**Rtf1, Paf1/RNA polymerase II complex component, homolog (S. cerevisiae) (Rtf1), Rattus norvegicus**

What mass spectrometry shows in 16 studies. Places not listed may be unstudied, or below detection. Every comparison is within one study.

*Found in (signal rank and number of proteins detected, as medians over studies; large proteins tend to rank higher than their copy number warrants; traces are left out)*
• heart primordium: no. 950 of 7200 (1 study)
• R28 cells: no. 870 of 4200 (1 study)
• primitive heart tube: no. 1300 of 7100 (1 study)
• INS-1E cells: no. 2900 of 10000 (1 study)
• INS-1 cells: no. 2800 of 5000 (1 study)
• NR8383 cells: no. 3200 of 6000 (1 study)
• cerebellum molecular layer: no. 3200 of 5100 (1 study)
• cardiomyocytes: no. 3500 of 5500 (1 study)
• cultured neuronal cells: no. 3800 of 6300 (1 study)
• testis: no. 3600 of 5600 (1 study)
• heart: no. 4100 of 6700 (1 study)
• kidney: no. 4800 of 7600 (2 studies, 4500 to 5100)
• hippocampus: no. 5500 of 8500 (2 studies, 5400 to 5600)
• neurointermediate lobe of pituitary: no. 5300 of 7800 (1 study)

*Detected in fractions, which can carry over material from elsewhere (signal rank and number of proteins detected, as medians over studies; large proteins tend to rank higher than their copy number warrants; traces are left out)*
• INS-1E cells, membranes: no. 2600 of 9300 (1 study)

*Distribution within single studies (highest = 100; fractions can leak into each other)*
• fractions of INS-1E cells: whole 100, membranes 99, cytoplasm 99, nucleus 31

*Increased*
• 3 days of differentiation vs undifferentiated myoblasts, in membrane-enriched fraction of rat L6 myoblast cell line differentiated into myotubes: 1.4-fold (n=3)
• 7-day myotubes vs undifferentiated myoblasts, in membrane-enriched fraction of rat L6 myoblast cell line differentiated into myotubes: 1.4-fold (n=3)

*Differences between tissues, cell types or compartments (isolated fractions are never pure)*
• nucleus vs total lysate, in Rattus norvegicus INS-1E cells: 3.4-fold lower (n=3)